Title: al-1 (Phytoene desaturase), Neurospora crassa

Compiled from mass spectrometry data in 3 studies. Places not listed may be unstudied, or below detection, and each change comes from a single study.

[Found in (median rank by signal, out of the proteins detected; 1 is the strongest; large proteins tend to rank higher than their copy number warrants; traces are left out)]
- mycelium | rank 1400 of 3600 (1 study)
- conidia | rank 1500 of 3600 (1 study)
- cultured cells | rank 1900 of 3200 (2 studies, 1400 to 2400)